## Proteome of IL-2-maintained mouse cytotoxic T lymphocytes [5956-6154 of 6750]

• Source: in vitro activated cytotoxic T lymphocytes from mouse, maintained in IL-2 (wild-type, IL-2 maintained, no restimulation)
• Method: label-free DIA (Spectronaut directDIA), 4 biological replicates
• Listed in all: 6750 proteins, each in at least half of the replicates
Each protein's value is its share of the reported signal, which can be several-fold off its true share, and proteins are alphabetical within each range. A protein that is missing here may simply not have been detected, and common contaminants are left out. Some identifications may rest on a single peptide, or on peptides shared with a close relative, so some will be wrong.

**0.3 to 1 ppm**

| gene | description |
| --- | --- |
| Abhd17a | Alpha/beta hydrolase domain-containing protein 17A |
| Acad10 | Acyl-CoA dehydrogenase family member 10 |
| Actr6 | Actin-related protein 6 |
| Adat3 | Probable inactive tRNA-specific adenosine deaminase-like protein 3 |
| Agpat5 | 1-acyl-sn-glycerol-3-phosphate acyltransferase epsilon |
| Agtpbp1 | Cytosolic carboxypeptidase 1 |
| Ahr | Aryl hydrocarbon receptor |
| Akap11 | A kinase anchor protein 11 |
| Alkbh1 | Nucleic acid dioxygenase ALKBH1 |
| Amacr | Alpha-methylacyl-CoA racemase |
| Anapc11 | Anaphase-promoting complex subunit 11 |
| Anapc15 | Anaphase-promoting complex subunit 15 |
| Ap4b1 | AP-4 complex subunit beta-1 |
| Ap4m1 | AP-4 complex subunit mu-1 |
| Ap5b1 | AP-5 complex subunit beta-1 |
| Arl4c | ADP-ribosylation factor-like protein 4C |
| Arsa | Arylsulfatase A |
| Arxes1/Arxes2 | Adipocyte-related X-chromosome expressed sequence 1 |
| Atf3 | Cyclic AMP-dependent transcription factor ATF-3 |
| B3glct | Beta-1,3-glucosyltransferase |
| Bag3 | BAG family molecular chaperone regulator 3 |
| Bap1 | Ubiquitin carboxyl-terminal hydrolase BAP1 |
| Bcl2l11 | Bcl-2-like protein 11 |
| Bet1l | BET1-like protein |
| Bloc1s5 | Biogenesis of lysosome-related organelles complex 1 subunit 5 |
| Bltp3b | Bridge-like lipid transfer protein family member 3B |
| Bola3 | BolA-like protein 3 |
| Brf1 | Transcription factor IIIB 90 kDa subunit |
| Brip1 | Fanconi anemia group J protein homolog |
| Bscl2 | Seipin |
| Bub1 | Mitotic checkpoint serine/threonine-protein kinase BUB1 |
| C1d | Nuclear nucleic acid-binding protein C1D |
| Camsap1 | Calmodulin-regulated spectrin-associated protein 1 |
| Cd81 | CD81 antigen |
| Cdc37l1 | Hsp90 co-chaperone Cdc37-like 1 |
| Cep350 | Centrosome-associated protein 350 |
| Cfb | Complement factor B |
| Chchd7 | Coiled-coil-helix-coiled-coil-helix domain-containing protein 7 |
| Chpf2 | Hexosyltransferase |
| Clip2 | CAP-Gly domain-containing linker protein 2 |
| Col6a1 | Collagen alpha-1(VI) chain |
| Crtc1 | CREB-regulated transcription coactivator 1 |
| Crtc3 | CREB-regulated transcription coactivator 3 |
| Dcp1b | mRNA-decapping enzyme 1B |
| Dennd6a | Protein DENND6A |
| Dhdds | Dehydrodolichyl diphosphate synthase complex subunit Dhdds |
| Dhrs11 | Dehydrogenase/reductase SDR family member 11 |
| Dhx40 | Probable ATP-dependent RNA helicase DHX40 |
| Dnm3 | Dynamin-3 |
| Donson | Protein downstream neighbor of Son |
| Dpm3 | Dolichol-phosphate mannosyltransferase subunit 3 |
| Dpp7 | Dipeptidyl peptidase 2 |
| Eapp | E2F-associated phosphoprotein |
| Edem3 | ER degradation-enhancing alpha-mannosidase-like protein 3 |
| Eef2k | Eukaryotic elongation factor 2 kinase |
| Emsy | BRCA2-interacting transcriptional repressor EMSY |
| Epc1 | Enhancer of polycomb homolog 1 |
| Epc2 | Enhancer of polycomb homolog 2 |
| Esco2 | N-acetyltransferase ESCO2 |
| Ext2 | Exostosin-2 |
| F2r | Proteinase-activated receptor 1 |
| Fam114a1 | Protein Noxp20 |
| Fam185a | Protein FAM185A |
| Fam20b | Glycosaminoglycan xylosylkinase |
| Fam78a | Protein FAM78A |
| Fars2 | Phenylalanine--tRNA ligase, mitochondrial |
| Fbxl15 | F-box/LRR-repeat protein 15 |
| Fez2 | Fasciculation and elongation protein zeta-2 |
| Fundc1 | FUN14 domain-containing protein 1 |
| Furin | Furin |
| Galc | Galactocerebrosidase |
| Galt | Galactose-1-phosphate uridylyltransferase |
| Gata3 | Trans-acting T-cell-specific transcription factor GATA-3 |
| Gatad1 | GATA zinc finger domain-containing protein 1 |
| Gpat3 | Glycerol-3-phosphate acyltransferase 3 |
| Gpat4 | Glycerol-3-phosphate acyltransferase 4 |
| Gpcpd1 | Glycerophosphocholine phosphodiesterase GPCPD1 |
| Gpr107 | Protein GPR107 |
| H2-DMa | Class II histocompatibility antigen, M alpha chain |
| H2-DMb1 | Class II histocompatibility antigen, M beta 1 chain |
| Has1 | Hyaluronan synthase 1 |
| Hdac10 | Polyamine deacetylase HDAC10 |
| Hemk1 | MTRF1L release factor glutamine methyltransferase |
| Hid1 | Protein HID1 |
| Hint3 | Adenosine 5'-monophosphoramidase HINT3 |
| Hps3 | BLOC-2 complex member HPS3 |
| Idua | Alpha-L-iduronidase |
| Il12rb2 | Interleukin-12 receptor subunit beta-2 |
| Il18r1 | Interleukin-18 receptor 1 |
| Il7r | Interleukin-7 receptor subunit alpha |
| Ilrun | Protein ILRUN |
| Iqsec1 | IQ motif and SEC7 domain-containing protein 1 |
| Jchain | Immunoglobulin J chain |
| Jtb | Protein JTB |
| Kbtbd4 | Kelch repeat and BTB domain-containing protein 4 |
| Kifap3 | Kinesin-associated protein 3 |
| Klhdc2 | Kelch domain-containing protein 2 |
| Klra7 | Killer cell lectin-like receptor 7 |
| Larp1b | La ribonucleoprotein 1B |
| Lin54 | Protein lin-54 homolog |
| Lmtk2 | Serine/threonine-protein kinase LMTK2 |
| Lpin1 | Phosphatidate phosphatase LPIN1 |
| Lyrm7 | Complex III assembly factor LYRM7 |
| Lyrm9 | LYR motif-containing protein 9 |
| Marcksl1 | MARCKS-related protein |
| Med19 | Mediator of RNA polymerase II transcription subunit 19 |
| Mis18bp1 | Mis18-binding protein 1 |
| Mpp7 | MAGUK p55 subfamily member 7 |
| Mpv17l2 | Mpv17-like protein 2 |
| Msl1 | Male-specific lethal 1 homolog |
| Mtatp6 | ATP synthase F(0) complex subunit a |
| Nat9 | Alpha/beta-tubulin-N-acetyltransferase 9 |
| Natd1 | Protein NATD1 |
| Nedd4l | E3 ubiquitin-protein ligase NEDD4-like |
| Nepro | Nucleolus and neural progenitor protein |
| Nmrk1 | Nicotinamide riboside kinase 1 |
| Nr4a1 | Nuclear receptor subfamily 4 group A member 1 |
| Opa3 | Optic atrophy 3 protein homolog |
| Orai1 | Calcium release-activated calcium channel protein 1 |
| Pcgf5 | Polycomb group RING finger protein 5 |
| Pcgf6 | Polycomb group RING finger protein 6 |
| Pglyrp2 | N-acetylmuramoyl-L-alanine amidase |
| Phykpl | 5-phosphohydroxy-L-lysine phospho-lyase |
| Pi4kb | Phosphatidylinositol 4-kinase beta |
| Pign | GPI ethanolamine phosphate transferase 1 |
| Pip4p2 | Type 2 phosphatidylinositol 4,5-bisphosphate 4-phosphatase |
| Pnisr | Arginine/serine-rich protein PNISR |
| Pnpla2 | Patatin-like phospholipase domain-containing protein 2 |
| Pnpla6 | Patatin-like phospholipase domain-containing protein 6 |
| Ppp1r35 | Protein phosphatase 1 regulatory subunit 35 |
| Prxl2b | Prostamide/prostaglandin F synthase |
| Pts | 6-pyruvoyl tetrahydrobiopterin synthase |
| Pyroxd1 | Pyridine nucleotide-disulfide oxidoreductase domain-containing protein 1 |
| Q3TEI4 | Uncharacterized protein C15orf39 homolog |
| Q5XFZ0 | UPF0711 protein C18orf21 homolog |
| Q8VE95 | UPF0598 protein C8orf82 homolog |
| Q9CR55 | UPF0547 protein C16orf87 homolog |
| Qrsl1 | Glutamyl-tRNA(Gln) amidotransferase subunit A, mitochondrial |
| Rab27b | Ras-related protein Rab-27B |
| Rab29 | Ras-related protein Rab-7L1 |
| Rab33b | Ras-related protein Rab-33B |
| Rad54l | DNA repair and recombination protein RAD54-like |
| Rasa4 | Ras GTPase-activating protein 4 |
| Rcc1l | RCC1-like G exchanging factor-like protein |
| Recql4 | ATP-dependent DNA helicase Q4 |
| Repin1 | DNA-binding protein REPIN1 |
| Rfxap | Regulatory factor X-associated protein |
| Ripor2 | Rho family-interacting cell polarization regulator 2 |
| Rnf146 | E3 ubiquitin-protein ligase RNF146 |
| Rnf149 | E3 ubiquitin-protein ligase RNF149 |
| Rpusd3 | Mitochondrial mRNA pseudouridine synthase Rpusd3 |
| Rsrp1 | Arginine/serine-rich protein 1 |
| Rufy2 | RUN and FYVE domain-containing protein 2 |
| Sec22a | Vesicle-trafficking protein SEC22a |
| Senp6 | Sentrin-specific protease 6 |
| Slc19a2 | Thiamine transporter 1 |
| Slc25a16 | Solute carrier family 25 member 16 |
| Slc35f6 | Solute carrier family 35 member F6 |
| Slc9a8 | Sodium/hydrogen exchanger 8 |
| Slx4 | Structure-specific endonuclease subunit SLX4 |
| Smg5 | Nonsense-mediated mRNA decay factor SMG5 |
| Smim12 | Small integral membrane protein 12 |
| Snx15 | Sorting nexin-15 |
| Spns1 | Protein spinster homolog 1 |
| Ssbp4 | Single stranded DNA binding protein 4 |
| St14 | Suppressor of tumorigenicity 14 protein homolog |
| Ston2 | Stonin-2 |
| Stx11 | Syntaxin-11 |
| Syngr1 | Synaptogyrin-1 |
| Sytl3 | Synaptotagmin-like protein 3 |
| Tada2b | Transcriptional adaptor 2B |
| Tax1bp3 | Tax1-binding protein 3 |
| Tbc1d20 | TBC1 domain family member 20 |
| Tmem135 | Transmembrane protein 135 |
| Tmem222 | Transmembrane protein 222 |
| Tnfrsf26 | Tumor necrosis factor receptor superfamily member 26 |
| Tnfsf11 | Tumor necrosis factor ligand superfamily member 11 |
| Tnrc6a | Trinucleotide repeat-containing gene 6A protein |
| Trim26 | Tripartite motif-containing protein 26 |
| Trim59 | Tripartite motif-containing protein 59 |
| Trnau1ap | tRNA selenocysteine 1-associated protein 1 |
| Tsr3 | 18S rRNA aminocarboxypropyltransferase |
| Tubgcp5 | Gamma-tubulin complex component 5 |
| Ucp2 | Dicarboxylate carrier UCP2 |
| Unc93b1 | Protein unc-93 homolog B1 |
| Uqcc5 | Ubiquinol-cytochrome c reductase complex assembly factor 5 |
| Urgcp | Up-regulator of cell proliferation |
| Uros | Uroporphyrinogen-III synthase |
| Usp22/Usp27x | Ubiquitin carboxyl-terminal hydrolase 22 |
| Vezf1 | Vascular endothelial zinc finger 1 |
| Vldlr | Very low-density lipoprotein receptor |
| Wdr90 | WD repeat-containing protein 90 |
| Xrcc4 | DNA repair protein XRCC4 |
| Zbtb21 | Zinc finger and BTB domain containing 21 |
| Zmiz2 | Zinc finger MIZ domain-containing protein 2 |
| Znf131 | Zinc finger protein 131 |
| Znf574 | Zinc finger protein 574 |
| Znf740 | Zinc finger protein 740 |
| Znf865 | Zinc finger protein 865 |